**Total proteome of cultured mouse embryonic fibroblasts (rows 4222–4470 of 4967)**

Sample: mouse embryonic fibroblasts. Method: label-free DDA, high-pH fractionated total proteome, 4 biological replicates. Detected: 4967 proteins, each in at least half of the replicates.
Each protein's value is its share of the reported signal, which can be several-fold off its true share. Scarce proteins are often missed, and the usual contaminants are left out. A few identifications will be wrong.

| gene | accession | protein name | amount (ppm) | seen in |
| --- | --- | --- | --- | --- |
| Txndc11 | Q8K2W3 | Thioredoxin domain-containing protein 11 | 4.3 | 4/4 |
| Znf511 | Q6P0X2 | Zinc finger protein 511 | 4.3 | 4/4 |
| Fyco1 | Q8VDC1 | FYVE and coiled-coil domain-containing protein 1 | 4.3 | 4/4 |
| Ythdc1 | E9Q5K9 | YTH domain-containing protein 1 | 4.3 | 4/4 |
| Mrpl28 | Q9D1B9 | Large ribosomal subunit protein bL28m | 4.3 | 4/4 |
| Wars2 | Q9CYK1 | Tryptophan--tRNA ligase, mitochondrial | 4.3 | 4/4 |
| Fuca1 | Q99LJ1 | Tissue alpha-L-fucosidase | 4.3 | 4/4 |
| Q91WD4 | Q91WD4 | UPF0415 protein C7orf25 homolog | 4.3 | 4/4 |
| Tor3a | Q9ER38 | Torsin-3A | 4.3 | 4/4 |
| Mettl2 | Q8BMK1 | tRNA N(3)-cytidine methyltransferase METTL2 | 4.3 | 4/4 |
| Ephb4 | P54761 | Ephrin type-B receptor 4 | 4.3 | 4/4 |
| Numb | Q9QZS3 | Protein numb homolog | 4.2 | 4/4 |
| Jmy | Q9QXM1 | Junction-mediating and -regulatory protein | 4.2 | 4/4 |
| Srfbp1 | Q9CZ91 | Serum response factor-binding protein 1 | 4.2 | 4/4 |
| Pi4ka | E9Q3L2 | Phosphatidylinositol 4-kinase alpha | 4.2 | 4/4 |
| Fth1 | P09528 | Ferritin heavy chain | 4.2 | 4/4 |
| Kyat3 | Q71RI9 | Kynurenine--oxoglutarate transaminase 3 | 4.2 | 4/4 |
| Znfx1 | Q8R151 | NFX1-type zinc finger-containing protein 1 | 4.2 | 4/4 |
| Kdm1b | Q8CIG3 | Lysine-specific histone demethylase 1B | 4.2 | 4/4 |
| Tnfaip2 | Q61333 | Tumor necrosis factor alpha-induced protein 2 | 4.2 | 4/4 |
| Arhgef18 | Q6P9R4 | Rho guanine nucleotide exchange factor 18 | 4.2 | 4/4 |
| Trim24 | Q64127 | Transcription intermediary factor 1-alpha | 4.2 | 4/4 |
| Lactb | Q9EP89 | Serine beta-lactamase-like protein LACTB, mitochondrial | 4.2 | 4/4 |
| Fbxo6 | Q9QZN4 | F-box only protein 6 | 4.2 | 4/4 |
| Tapt1 | Q4VBD2 | Transmembrane anterior posterior transformation protein 1 | 4.2 | 4/4 |
| Flad1 | Q8R123 | FAD synthase | 4.2 | 4/4 |
| Akap13 | E9Q394 | A-kinase anchor protein 13 | 4.2 | 4/4 |
| Ei24 | Q61070 | Etoposide-induced protein 2.4 | 4.2 | 4/4 |
| Acsl1 | P41216 | Long-chain-fatty-acid--CoA ligase 1 | 4.2 | 4/4 |
| Elf2 | Q9JHC9 | ETS-related transcription factor Elf-2 | 4.1 | 4/4 |
| Maff | O54791 | Transcription factor MafF | 4.1 | 4/4 |
| Lrrc1 | Q80VQ1 | Leucine-rich repeat-containing protein 1 | 4.1 | 4/4 |
| Spout1 | Q3UHX9 | 28S rRNA (uridine-N(3))-methyltransferase | 4.1 | 4/4 |
| Loxl2 | P58022 | Lysyl oxidase homolog 2 | 4.1 | 4/4 |
| Terf2 | O35144 | Telomeric repeat-binding factor 2 | 4.1 | 4/4 |
| Ndufa5 | Q9CPP6 | NADH dehydrogenase [ubiquinone] 1 alpha subcomplex subunit 5 | 4.1 | 4/4 |
| Armh3 | Q6PD19 | Armadillo-like helical domain-containing protein 3 | 4.1 | 4/4 |
| Trmu | Q9DAT5 | Mitochondrial tRNA-specific 2-thiouridylase 1 | 4.1 | 4/4 |
| Calcoco1 | Q8CGU1 | Calcium-binding and coiled-coil domain-containing protein 1 | 4.1 | 4/4 |
| Dmxl1 | Q6PNC0 | DmX-like protein 1 | 4.1 | 4/4 |
| Actn3 | O88990 | Alpha-actinin-3 | 4.1 | 4/4 |
| Ndc80 | Q9D0F1 | Kinetochore protein NDC80 homolog | 4.1 | 4/4 |
| Phykpl | Q8R1K4 | 5-phosphohydroxy-L-lysine phospho-lyase | 4.1 | 4/4 |
| Bcr | Q6PAJ1 | Breakpoint cluster region protein | 4.1 | 4/4 |
| Mta3 | Q924K8 | Metastasis-associated protein MTA3 | 4.1 | 4/4 |
| Fundc1 | Q9DB70 | FUN14 domain-containing protein 1 | 4 | 4/4 |
| Hmgcr | Q01237 | 3-hydroxy-3-methylglutaryl-coenzyme A reductase | 4 | 4/4 |
| Man1b1 | A2AJ15 | Endoplasmic reticulum mannosyl-oligosaccharide 1,2-alpha-mannosidase | 4 | 4/4 |
| Clstn1 | Q9EPL2 | Calsyntenin-1 | 4 | 4/4 |
| Mtx2 | O88441 | Metaxin-2 | 4 | 4/4 |
| Tmem106b | Q80X71 | Transmembrane protein 106B | 4 | 4/4 |
| Iqcb1 | Q8BP00 | IQ calmodulin-binding motif-containing protein 1 | 4 | 4/4 |
| Lsm11 | Q8BUV6 | U7 snRNA-associated Sm-like protein LSm11 | 4 | 4/4 |
| Fcho2 | Q3UQN2 | F-BAR domain only protein 2 | 4 | 4/4 |
| Prorsd1 | Q9D820 | Prolyl-tRNA synthetase associated domain-containing protein 1 | 4 | 4/4 |
| Cemip2 | Q5FWI3 | Cell surface hyaluronidase | 4 | 4/4 |
| Nr2c1 | Q505F1 | Nuclear receptor subfamily 2 group C member 1 | 4 | 4/4 |
| Phf10 | Q9D8M7 | PHD finger protein 10 | 4 | 4/4 |
| Kif3b | Q61771 | Kinesin-like protein KIF3B | 4 | 4/4 |
| Lias | Q99M04 | Lipoyl synthase, mitochondrial | 4 | 4/4 |
| Cdh3 | P10287 | Cadherin-3 | 4 | 4/4 |
| Sorbs1 | Q62417 | Sorbin and SH3 domain-containing protein 1 | 4 | 4/4 |
| Crtc1 | Q68ED7 | CREB-regulated transcription coactivator 1 | 3.9 | 3/4 |
| Col11a2 | Q64739 | Collagen alpha-2(XI) chain | 3.9 | 4/4 |
| Uaca | Q8CGB3 | Uveal autoantigen with coiled-coil domains and ankyrin repeats | 3.9 | 4/4 |
| Cdca7 | Q9D0M2 | Cell division cycle-associated protein 7 | 3.9 | 4/4 |
| Pear1 | Q8VIK5 | Platelet endothelial aggregation receptor 1 | 3.9 | 4/4 |
| Nr2c2 | P49117 | Nuclear receptor subfamily 2 group C member 2 | 3.9 | 4/4 |
| Map3k7 | Q62073 | Mitogen-activated protein kinase kinase kinase 7 | 3.9 | 4/4 |
| Ssbp1 | Q9CYR0 | Single-stranded DNA-binding protein, mitochondrial | 3.9 | 4/4 |
| Dtnb | O70585 | Dystrobrevin beta | 3.9 | 4/4 |
| Zmat3 | O54836 | Zinc finger matrin-type protein 3 | 3.9 | 4/4 |
| Cldnd1 | Q9CQX5 | Claudin domain-containing protein 1 | 3.9 | 4/4 |
| Zfpm2 | Q8CCH7 | Zinc finger protein ZFPM2 | 3.9 | 4/4 |
| Ncoa3 | O09000 | Nuclear receptor coactivator 3 | 3.9 | 4/4 |
| Ptprs | B0V2N1 | Receptor-type tyrosine-protein phosphatase S | 3.9 | 4/4 |
| Ino80 | Q6ZPV2 | Chromatin-remodeling ATPase INO80 | 3.9 | 4/4 |
| Foxk2 | Q3UCQ1 | Forkhead box protein K2 | 3.9 | 4/4 |
| Cavin4 | A2AMM0 | Caveolae-associated protein 4 | 3.8 | 4/4 |
| Asb3 | Q9WV72 | Ankyrin repeat and SOCS box protein 3 | 3.8 | 4/4 |
| Ifi204 | P0DOV2 | Interferon-activable protein 204 | 3.8 | 4/4 |
| Wdr81 | Q5ND34 | WD repeat-containing protein 81 | 3.8 | 4/4 |
| B3galnt1 | Q920V1 | UDP-GalNAc:beta-1,3-N-acetylgalactosaminyltransferase 1 | 3.8 | 4/4 |
| Pigm | Q8C2R7 | GPI alpha-1,4-mannosyltransferase I, catalytic subunit | 3.8 | 4/4 |
| Chsy1 | Q6ZQ11 | Chondroitin sulfate synthase 1 | 3.8 | 4/4 |
| Smarca2 | Q6DIC0 | SWI/SNF-related matrix-associated actin-dependent regulator of chromatin subfamily A member 2 | 3.8 | 4/4 |
| Stxbp2 | Q64324 | Syntaxin-binding protein 2 | 3.8 | 4/4 |
| Slc39a7 | Q31125 | Zinc transporter SLC39A7 | 3.8 | 4/4 |
| Arhgap23 | Q69ZH9 | Rho GTPase-activating protein 23 | 3.8 | 4/4 |
| Nudt19 | P11930 | Acyl-coenzyme A diphosphatase NUDT19 | 3.7 | 4/4 |
| Myo10 | F8VQB6 | Unconventional myosin-X | 3.7 | 4/4 |
| Cdh13 | Q9WTR5 | Cadherin-13 | 3.7 | 4/4 |
| Pip4k2a | O70172 | Phosphatidylinositol 5-phosphate 4-kinase type-2 alpha | 3.7 | 4/4 |
| Nsd3 | Q6P2L6 | Histone-lysine N-methyltransferase NSD3 | 3.7 | 4/4 |
| Chd2 | E9PZM4 | Chromodomain-helicase-DNA-binding protein 2 | 3.7 | 4/4 |
| Atm | Q62388 | Serine-protein kinase ATM | 3.7 | 4/4 |
| Chpf | Q6IQX7 | Chondroitin sulfate synthase 2 | 3.7 | 4/4 |
| Tmem201 | A2A8U2 | Transmembrane protein 201 | 3.7 | 4/4 |
| Alg3 | Q8K2A8 | Dol-P-Man:Man(5)GlcNAc(2)-PP-Dol alpha-1,3-mannosyltransferase | 3.7 | 4/4 |
| Q80WR5 | Q80WR5 | UPF0688 protein C1orf174 homolog | 3.7 | 4/4 |
| Basp1 | Q91XV3 | Brain acid soluble protein 1 | 3.7 | 4/4 |
| Hint2 | Q9D0S9 | Adenosine 5'-monophosphoramidase HINT2 | 3.7 | 4/4 |
| Ccdc127 | Q3TC33 | Coiled-coil domain-containing protein 127 | 3.7 | 4/4 |
| Coil | Q5SU73 | Coilin | 3.7 | 4/4 |
| Fam120c | Q8C3F2 | Constitutive coactivator of PPAR-gamma-like protein 2 | 3.7 | 4/4 |
| Ago1 | Q8CJG1 | Protein argonaute-1 | 3.7 | 4/4 |
| Ap4e1 | Q80V94 | AP-4 complex subunit epsilon-1 | 3.7 | 4/4 |
| Plekhg3 | Q4VAC9 | Pleckstrin homology domain-containing family G member 3 | 3.7 | 4/4 |
| Mtmr1 | Q9Z2C4 | Phosphatidylinositol-3-phosphate phosphatase MTMR1 | 3.7 | 4/4 |
| Ppwd1 | Q8CEC6 | Peptidylprolyl isomerase domain and WD repeat-containing protein 1 | 3.7 | 4/4 |
| Ppp2r5c | Q60996 | Serine/threonine-protein phosphatase 2A 56 kDa regulatory subunit gamma isoform | 3.7 | 4/4 |
| Eif2ak4 | Q9QZ05 | eIF-2-alpha kinase GCN2 | 3.7 | 4/4 |
| Ogfod3 | Q9D136 | 2-oxoglutarate and iron-dependent oxygenase domain-containing protein 3 | 3.7 | 4/4 |
| Recql4 | Q75NR7 | ATP-dependent DNA helicase Q4 | 3.7 | 4/4 |
| Ambra1 | A2AH22 | Activating molecule in BECN1-regulated autophagy protein 1 | 3.7 | 4/4 |
| Znf512 | Q69Z99 | Zinc finger protein 512 | 3.7 | 4/4 |
| Abraxas2 | Q3TCJ1 | BRISC complex subunit Abraxas 2 | 3.7 | 4/4 |
| Ckap2l | Q7TS74 | Cytoskeleton-associated protein 2-like | 3.6 | 4/4 |
| Ralgapb | Q8BQZ4 | Ral GTPase-activating protein subunit beta | 3.6 | 4/4 |
| Cmss1 | Q9CZT6 | Protein CMSS1 | 3.6 | 4/4 |
| Ddx11 | Q6AXC6 | ATP-dependent DNA helicase DDX11 | 3.6 | 4/4 |
| Sp2 | Q9D2H6 | Transcription factor Sp2 | 3.6 | 4/4 |
| Nrf1 | Q9WU00 | Nuclear respiratory factor 1 | 3.6 | 4/4 |
| Ppif | Q99KR7 | Peptidyl-prolyl cis-trans isomerase F, mitochondrial | 3.6 | 4/4 |
| Arhgef10 | Q8C033 | Rho guanine nucleotide exchange factor 10 | 3.6 | 4/4 |
| Trmt11 | Q9CWH5 | tRNA (guanine(10)-N(2))-methyltransferase TRMT11 | 3.6 | 4/4 |
| Kmt2a | P55200 | Histone-lysine N-methyltransferase 2A | 3.6 | 4/4 |
| Usp1 | Q8BJQ2 | Ubiquitin carboxyl-terminal hydrolase 1 | 3.6 | 4/4 |
| Rnf149 | Q3U2C5 | E3 ubiquitin-protein ligase RNF149 | 3.6 | 4/4 |
| Abcb6 | Q9DC29 | ATP-binding cassette sub-family B member 6 | 3.6 | 4/4 |
| Rars2 | Q3U186 | Probable arginine--tRNA ligase, mitochondrial | 3.6 | 4/4 |
| Uqcc1 | Q9CWU6 | Ubiquinol-cytochrome c reductase complex assembly factor 1 | 3.6 | 4/4 |
| Gpatch8 | A2A6A1 | G patch domain-containing protein 8 | 3.6 | 4/4 |
| Pex6 | Q99LC9 | Peroxisomal ATPase PEX6 | 3.6 | 4/4 |
| Pptc7 | Q6NVE9 | Protein phosphatase PTC7 homolog | 3.6 | 4/4 |
| Crtc3 | Q91X84 | CREB-regulated transcription coactivator 3 | 3.6 | 4/4 |
| Aldh4a1 | Q8CHT0 | Delta-1-pyrroline-5-carboxylate dehydrogenase, mitochondrial | 3.6 | 4/4 |
| Ythdc2 | B2RR83 | 3'-5' RNA helicase YTHDC2 | 3.5 | 4/4 |
| Actr8 | Q8R2S9 | Actin-related protein 8 | 3.5 | 4/4 |
| Atg7 | Q9D906 | Ubiquitin-like modifier-activating enzyme ATG7 | 3.5 | 4/4 |
| Ago3 | Q8CJF9 | Protein argonaute-3 | 3.5 | 4/4 |
| Pithd1 | Q8BWR2 | PITH domain-containing protein 1 | 3.5 | 4/4 |
| Prr12 | E9PYL2 | Proline-rich protein 12 | 3.5 | 4/4 |
| Fdft1 | P53798 | Squalene synthase | 3.5 | 4/4 |
| Cdk13 | Q69ZA1 | Cyclin-dependent kinase 13 | 3.5 | 4/4 |
| Galc | P54818 | Galactocerebrosidase | 3.5 | 4/4 |
| Daxx | O35613 | Death domain-associated protein 6 | 3.5 | 4/4 |
| Cth | Q8VCN5 | Cystathionine gamma-lyase | 3.5 | 4/4 |
| Pja2 | Q80U04 | E3 ubiquitin-protein ligase Praja-2 | 3.5 | 4/4 |
| Hmces | Q8R1M0 | Abasic site processing protein HMCES | 3.5 | 4/4 |
| Dolk | Q8R2Y3 | Dolichol kinase | 3.5 | 4/4 |
| Sestd1 | Q80UK0 | SEC14 domain and spectrin repeat-containing protein 1 | 3.5 | 4/4 |
| Haus3 | Q8QZX2 | HAUS augmin-like complex subunit 3 | 3.5 | 4/4 |
| Mbd1 | Q9Z2E2 | Methyl-CpG-binding domain protein 1 | 3.5 | 4/4 |
| Atf7ip | Q7TT18 | Activating transcription factor 7-interacting protein 1 | 3.5 | 4/4 |
| Nepro | Q8R2U2 | Nucleolus and neural progenitor protein | 3.4 | 4/4 |
| Cfap298 | Q8BL95 | Cilia- and flagella-associated protein 298 | 3.4 | 4/4 |
| Ubap1 | Q8BH48 | Ubiquitin-associated protein 1 | 3.4 | 4/4 |
| Lrba | Q9ESE1 | Lipopolysaccharide-responsive and beige-like anchor protein | 3.4 | 4/4 |
| Ppp3ca | P63328 | Protein phosphatase 3 catalytic subunit alpha | 3.4 | 4/4 |
| Agap1 | Q8BXK8 | Arf-GAP with GTPase, ANK repeat and PH domain-containing protein 1 | 3.4 | 4/4 |
| Syne1 | Q6ZWR6 | Nesprin-1 | 3.4 | 4/4 |
| Efnb1 | P52795 | Ephrin-B1 | 3.4 | 4/4 |
| Slc38a1 | Q8K2P7 | Sodium-coupled neutral amino acid symporter 1 | 3.4 | 4/4 |
| Nectin2 | P32507 | Nectin-2 | 3.4 | 4/4 |
| Tgs1 | Q923W1 | Trimethylguanosine synthase | 3.4 | 4/4 |
| Rictor | Q6QI06 | Rapamycin-insensitive companion of mTOR | 3.4 | 4/4 |
| Mast4 | Q811L6 | Microtubule-associated serine/threonine-protein kinase 4 | 3.4 | 4/4 |
| Srf | Q9JM73 | Serum response factor | 3.4 | 4/4 |
| Ptk2b | Q9QVP9 | Protein-tyrosine kinase 2-beta | 3.4 | 4/4 |
| Tead3 | P70210 | Transcriptional enhancer factor TEF-5 | 3.4 | 4/4 |
| Foxp4 | Q9DBY0 | Forkhead box protein P4 | 3.4 | 4/4 |
| Bloc1s4 | Q8VED2 | Biogenesis of lysosome-related organelles complex 1 subunit 4 | 3.3 | 4/4 |
| Cog8 | Q9JJA2 | Conserved oligomeric Golgi complex subunit 8 | 3.3 | 4/4 |
| Rab24 | P35290 | Ras-related protein Rab-24 | 3.3 | 4/4 |
| Abhd5 | Q9DBL9 | 1-acylglycerol-3-phosphate O-acyltransferase ABHD5 | 3.3 | 4/4 |
| Tti1 | Q91V83 | TELO2-interacting protein 1 homolog | 3.3 | 4/4 |
| Pex16 | Q91XC9 | Peroxisomal membrane protein PEX16 | 3.3 | 4/4 |
| Osbpl1a | Q91XL9 | Oxysterol-binding protein-related protein 1 | 3.3 | 4/4 |
| Nfat5 | Q9WV30 | Nuclear factor of activated T-cells 5 | 3.3 | 4/4 |
| Dab2ip | Q3UHC7 | Disabled homolog 2-interacting protein | 3.3 | 4/4 |
| Dock9 | Q8BIK4 | Dedicator of cytokinesis protein 9 | 3.3 | 4/4 |
| Ift22 | Q9DAI2 | Intraflagellar transport protein 22 homolog | 3.3 | 4/4 |
| Nit1 | Q8VDK1 | Deaminated glutathione amidase | 3.3 | 4/4 |
| Man1a1 | P45700 | Mannosyl-oligosaccharide 1,2-alpha-mannosidase IA | 3.3 | 4/4 |
| Clasrp | Q8CFC7 | CLK4-associating serine/arginine rich protein | 3.3 | 4/4 |
| Ift27 | Q9D0P8 | Intraflagellar transport protein 27 homolog | 3.3 | 4/4 |
| Baz2a | Q91YE5 | Bromodomain adjacent to zinc finger domain protein 2A | 3.3 | 4/4 |
| Rhobtb3 | Q9CTN4 | Rho-related BTB domain-containing protein 3 | 3.3 | 4/4 |
| Srpk2 | O54781 | SRSF protein kinase 2 | 3.3 | 4/4 |
| Tubgcp6 | G5E8P0 | Gamma-tubulin complex component 6 | 3.3 | 4/4 |
| Slc30a4 | O35149 | Probable proton-coupled zinc antiporter SLC30A4 | 3.3 | 4/4 |
| Fam118a | Q91YN1 | Protein FAM118A | 3.3 | 4/4 |
| Chd5 | A2A8L1 | Chromodomain-helicase-DNA-binding protein 5 | 3.3 | 4/4 |
| Myo1d | Q5SYD0 | Unconventional myosin-Id | 3.3 | 4/4 |
| Cdk17 | Q8K0D0 | Cyclin-dependent kinase 17 | 3.3 | 4/4 |
| Pabir1 | Q9DB52 | P2R1A-PPP2R2A-interacting phosphatase regulator 1 | 3.3 | 4/4 |
| Adnp2 | Q8CHC8 | Activity-dependent neuroprotector homeobox protein 2 | 3.3 | 4/4 |
| Yeats2 | Q3TUF7 | YEATS domain-containing protein 2 | 3.3 | 4/4 |
| Ralgapa1 | Q6GYP7 | Ral GTPase-activating protein subunit alpha-1 | 3.3 | 4/4 |
| Rint1 | Q8BZ36 | RAD50-interacting protein 1 | 3.2 | 4/4 |
| Atp4a | Q64436 | Potassium-transporting ATPase alpha chain 1 | 3.2 | 4/4 |
| Q8C5K5 | Q8C5K5 | Uncharacterized protein CXorf38 homolog | 3.2 | 4/4 |
| Ifi35 | Q9D8C4 | Interferon-induced 35 kDa protein homolog | 3.2 | 4/4 |
| Snx30 | Q8CE50 | Sorting nexin-30 | 3.2 | 4/4 |
| Gpam | Q61586 | Glycerol-3-phosphate acyltransferase 1, mitochondrial | 3.2 | 4/4 |
| Fgd1 | P52734 | FYVE, RhoGEF and PH domain-containing protein 1 | 3.2 | 4/4 |
| DSCC1 | Q14AI0 | Sister chromatid cohesion protein DCC1 | 3.2 | 4/4 |
| Npat | Q8BMA5 | Protein NPAT | 3.2 | 4/4 |
| Mga | A2AWL7 | MAX gene-associated protein | 3.2 | 4/4 |
| Arrb1 | Q8BWG8 | Beta-arrestin-1 | 3.1 | 4/4 |
| Hdac4 | Q6NZM9 | Histone deacetylase 4 | 3.1 | 4/4 |
| Psmd10 | Q9Z2X2 | 26S proteasome non-ATPase regulatory subunit 10 | 3.1 | 4/4 |
| Rab3ip | Q68EF0 | Rab-3A-interacting protein | 3.1 | 4/4 |
| Wdr73 | Q9CWR1 | Integrator complex assembly factor WDR73 | 3.1 | 4/4 |
| Aftph | Q80WT5 | Aftiphilin | 3.1 | 4/4 |
| Tnks | Q6PFX9 | Poly [ADP-ribose] polymerase tankyrase-1 | 3.1 | 4/4 |
| Cnnm4 | Q69ZF7 | Metal transporter CNNM4 | 3.1 | 4/4 |
| Hspa12b | Q9CZJ2 | Heat shock 70 kDa protein 12B | 3.1 | 4/4 |
| Paxip1 | Q6NZQ4 | PAX-interacting protein 1 | 3.1 | 4/4 |
| Rigi | Q6Q899 | Antiviral innate immune response receptor RIG-I | 3.1 | 4/4 |
| Fbxo28 | Q8BIG4 | F-box only protein 28 | 3.1 | 4/4 |
| Rnd3 | P61588 | Rho-related GTP-binding protein RhoE | 3.1 | 4/4 |
| Mtmr9 | Q9Z2D0 | Myotubularin-related protein 9 | 3 | 4/4 |
| Psmc3ip | O35047 | Homologous-pairing protein 2 homolog | 3 | 4/4 |
| Bckdha | P50136 | 2-oxoisovalerate dehydrogenase subunit alpha, mitochondrial | 3 | 4/4 |
| Gli3 | Q61602 | Transcriptional activator GLI3 | 3 | 4/4 |
| Eif2ak3 | Q9Z2B5 | Eukaryotic translation initiation factor 2-alpha kinase 3 | 3 | 4/4 |
| Magi3 | Q9EQJ9 | Membrane-associated guanylate kinase, WW and PDZ domain-containing protein 3 | 3 | 4/4 |
| Trub2 | Q91WG3 | Pseudouridylate synthase TRUB2, mitochondrial | 3 | 4/4 |
| Inhba | Q04998 | Inhibin beta A chain | 3 | 4/4 |
| Lzts2 | Q91YU6 | Leucine zipper putative tumor suppressor 2 | 3 | 4/4 |
| Dip2a | Q8BWT5 | Disco-interacting protein 2 homolog A | 3 | 4/4 |
| Ppp2r5a | Q6PD03 | Serine/threonine-protein phosphatase 2A 56 kDa regulatory subunit alpha isoform | 3 | 4/4 |
| Cep131 | Q62036 | Centrosomal protein of 131 kDa | 3 | 4/4 |
| Hira | Q61666 | Protein HIRA | 3 | 4/4 |
| Stk38l | Q7TSE6 | Serine/threonine-protein kinase 38-like | 3 | 4/4 |
| Timmdc1 | Q8BUY5 | Complex I assembly factor TIMMDC1, mitochondrial | 3 | 4/4 |
| Fbn1 | Q61554 | Fibrillin-1 | 3 | 4/4 |
| Nmi | O35309 | N-myc-interactor | 3 | 4/4 |
| Rtkn | Q8C6B2 | Rhotekin | 3 | 4/4 |
| Rgl2 | Q61193 | Ral guanine nucleotide dissociation stimulator-like 2 | 3 | 4/4 |
| Npc1 | O35604 | NPC intracellular cholesterol transporter 1 | 3 | 4/4 |
| Ablim1 | Q8K4G5 | Actin-binding LIM protein 1 | 3 | 4/4 |
| Smug1 | Q6P5C5 | Single-strand selective monofunctional uracil DNA glycosylase | 3 | 4/4 |
| Snx33 | Q4VAA7 | Sorting nexin-33 | 2.9 | 4/4 |
| Mcm10 | Q0VBD2 | Protein MCM10 homolog | 2.9 | 4/4 |
| Lmf1 | Q3U3R4 | Lipase maturation factor 1 | 2.9 | 4/4 |
| Mvb12b | Q6KAU4 | Multivesicular body subunit 12B | 2.9 | 4/4 |